Polar and basic metabolites in sheep rumen fluid (positive-mode LC-MS)

Rumen fluid was collected at necropsy from healthy sheep of several breeds and both sexes, fed grass–alfalfa hay, then filtered and centrifuged to remove solids. The rumen is the main fermentation chamber of the ruminant stomach, so its fluid holds feed components together with products of a dense microbial community. This panel covers the amines, amino acids and other polar molecules captured by positive-ion reverse-phase mass spectrometry.

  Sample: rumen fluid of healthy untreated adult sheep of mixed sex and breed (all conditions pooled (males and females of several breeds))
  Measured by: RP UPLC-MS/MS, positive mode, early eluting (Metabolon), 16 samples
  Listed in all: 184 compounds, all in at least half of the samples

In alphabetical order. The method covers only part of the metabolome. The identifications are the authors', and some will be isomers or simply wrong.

| metabolite | seen in |
| --- | --- |
| 1,3-Diaminopropane | 16/16 |
| 1,3-Propanediol | 16/16 |
| 1-Methyl-5-imidazoleacetic acid | 16/16 |
| 1-Methyladenine | 16/16 |
| 1-Methylhistamine | 13/16 |
| 2'-CMP or 3'-CMP | 16/16 |
| 2'-Deoxyadenosine 3'-monophosphate | 11/16 |
| 2,8-Quinolinediol | 16/16 |
| 2-Aminoheptanoic acid | 16/16 |
| 2-Hydroxyglutaric acid | 16/16 |
| 2-Piperidinone | 16/16 |
| 2-Pyrrolidineacetic acid | 16/16 |
| 2-Pyrrolidinone | 16/16 |
| 3-Amino-2-piperidone | 16/16 |
| 3-Aminoisobutyric acid | 16/16 |
| 3-Ureidopropionic acid | 16/16 |
| 4-Guanidinobutanoic acid | 16/16 |
| 4-Hydroxyglutamic acid | 16/16 |
| 4-Methyl-5-thiazoleethanol | 16/16 |
| 4-Ureidobutyric acid | 16/16 |
| 5-Aminovaleric acid | 16/16 |
| 5-Aminovaleric acid betaine | 16/16 |
| 5-Hydroxylysine | 11/16 |
| 5-Methyl-2'-deoxycytidine | 10/16 |
| 5-Methylcytosine | 12/16 |
| 7-Methylguanine | 16/16 |
| Adenine | 16/16 |
| Adenosine | 16/16 |
| Agmatine | 16/16 |
| Alanine | 16/16 |
| Alanylleucine | 16/16 |
| Alanyllysine | 16/16 |
| Alanylproline | 16/16 |
| alpha-Glutamylglutamic acid | 16/16 |
| Anthranilic acid | 16/16 |
| Arginine | 16/16 |
| Argininic acid (tentative) | 13/16 |
| Asparagine | 16/16 |
| Aspartic acid | 16/16 |
| beta-Alanine | 16/16 |
| Betaine | 16/16 |
| Butyrylputrescine or Isobutyrylputrescine | 13/16 |
| Cadaverine | 16/16 |
| CAR 2:0 | 16/16 |
| CAR 3:0 | 16/16 |
| CAR 3:0;DC | 16/16 |
| CAR 6:0 | 16/16 |
| Carnitine | 16/16 |
| Choline | 16/16 |
| Ciliatine | 16/16 |
| Citrulline | 16/16 |
| CMP | 9/16 |
| Creatine | 16/16 |
| Creatinine | 16/16 |
| Cysteine | 16/16 |
| Cytidine | 16/16 |
| Cytidine 2',3'-cyclic phosphate | 12/16 |
| Cytosine | 16/16 |
| dAMP | 16/16 |
| dCMP | 16/16 |
| Deoxyadenosine | 16/16 |
| Deoxycarnitine | 16/16 |
| Deoxycytidine | 16/16 |
| dGMP | 16/16 |
| Diethylamine | 16/16 |
| Dihydrothymine | 16/16 |
| Dimethyl sulfone | 16/16 |
| Dimethylethanolamine | 12/16 |
| Dimethylglycine | 16/16 |
| Formiminoglutamic acid | 16/16 |
| Fructosyllysine | 16/16 |
| gamma-Glutamylcitrulline (tentative) | 11/16 |
| gamma-Glutamylglutamic acid | 16/16 |
| gamma-Glutamylglutamine | 16/16 |
| gamma-Glutamylglycine | 12/16 |
| gamma-Glutamylisoleucine (tentative) | 16/16 |
| gamma-Glutamylleucine | 16/16 |
| gamma-Glutamylmethionine | 9/16 |
| gamma-Glutamylphenylalanine | 16/16 |
| gamma-Glutamylthreonine | 16/16 |
| gamma-Glutamyltyrosine | 16/16 |
| gamma-Glutamylvaline | 16/16 |
| Glutamic acid | 16/16 |
| Glutamine | 16/16 |
| Glycerophosphoethanolamine | 16/16 |
| Glycine | 16/16 |
| Glycylisoleucine | 16/16 |
| Glycylleucine | 16/16 |
| Glycylvaline | 16/16 |
| Guanosine | 16/16 |
| Hercynine (tentative) | 16/16 |
| Histamine | 16/16 |
| Homostachydrine (tentative) | 16/16 |
| Hydroxymethylpyrimidine | 16/16 |
| Hydroxyproline | 16/16 |
| Imidazoleacetic acid | 16/16 |
| Imidazolelactic acid | 16/16 |
| Imidazolepropionic acid | 16/16 |
| Indole-3-carboxaldehyde | 16/16 |
| Isoleucine | 16/16 |
| Kynurenine | 16/16 |
| Leucine | 16/16 |
| Leucylglycine | 16/16 |
| Lys-Leu | 16/16 |
| Lysine | 16/16 |
| m-Tyramine | 16/16 |
| Methionine sulfone | 16/16 |
| Methionine sulfoxide | 16/16 |
| N,N-Dimethyl-5-aminovaleric acid | 16/16 |
| N,N-Dimethylalanine | 16/16 |
| N,N-Dimethylvaline | 16/16 |
| N-Acetylagmatine | 16/16 |
| N-Acetylcadaverine | 16/16 |
| N-Acetylcitrulline | 16/16 |
| N-Acetylcysteine | 16/16 |
| N-Acetylglucosamine or N-Acetylgalactosamine | 16/16 |
| N-Acetylglucosaminylasparagine | 13/16 |
| N-Acetylglutamic acid | 16/16 |
| N-Acetylglutamine | 16/16 |
| N-Acetylhistamine | 16/16 |
| N-Acetylmethionine sulfoxide | 16/16 |
| N-Acetylputrescine | 16/16 |
| N-Carbamoylputrescine | 16/16 |
| N-Glycolylneuraminic acid | 16/16 |
| N-Methylpipecolic acid | 16/16 |
| N-Methylproline | 16/16 |
| N-Monomethylarginine | 11/16 |
| N1,N12-Diacetylspermine | 12/16 |
| N1,N8-Diacetylspermidine (tentative) | 16/16 |
| N1-Acetylspermidine | 16/16 |
| N1-Acetylspermine | 16/16 |
| N6,N6,N6-Trimethyllysine | 16/16 |
| N6,N6-Dimethyllysine | 16/16 |
| N6-Methyllysine | 16/16 |
| Nicotinamide riboside | 16/16 |
| Nicotinic acid | 16/16 |
| Nicotinic acid riboside | 16/16 |
| Norvaline | 16/16 |
| o-Tyrosine | 16/16 |
| Ophthalmic acid | 16/16 |
| Ornithine | 16/16 |
| Oxindole | 16/16 |
| Oxindolylalanine | 16/16 |
| Phe-Ala | 16/16 |
| Phe-Gly | 16/16 |
| Phenethylamine | 16/16 |
| Phenylalanine | 16/16 |
| Phosphate | 16/16 |
| Phosphocholine | 12/16 |
| Picolinic acid | 16/16 |
| Pipecolic acid | 16/16 |
| Piperidine | 16/16 |
| Proline | 16/16 |
| Prolylalanine | 16/16 |
| Prolylproline | 16/16 |
| Pterin | 16/16 |
| Putrescine | 16/16 |
| Pyridoxal | 16/16 |
| Pyridoxamine | 16/16 |
| Pyridoxamine 5'-phosphate | 16/16 |
| Pyridoxine | 16/16 |
| Riboflavin | 16/16 |
| S-Methylcysteine sulfoxide | 8/16 |
| Saccharopine | 16/16 |
| Sarcosine | 9/16 |
| Serine | 16/16 |
| Spermidine | 16/16 |
| Spermine | 16/16 |
| Stachydrine | 16/16 |
| Taurine | 16/16 |
| Thiamine | 9/16 |
| Thioproline | 11/16 |
| Threonine | 16/16 |
| Trigonelline | 16/16 |
| Trimethylamine N-oxide | 16/16 |
| Tryptamine | 16/16 |
| Tryptophan | 16/16 |
| Tyramine | 16/16 |
| Tyrosine | 16/16 |
| Uric acid | 16/16 |
| Urocanic acid | 16/16 |
| Valylglycine | 16/16 |
| Valylleucine | 16/16 |
| Xanthurenic acid | 9/16 |

Microbial amino acid breakdown is well represented: putrescine, cadaverine, agmatine, tyramine, tryptamine and 5-aminovaleric acid were all detected, alongside acetylated polyamines and many gamma-glutamyl dipeptides. Plant-derived osmolytes such as stachydrine, trigonelline and homostachydrine reflect the forage diet.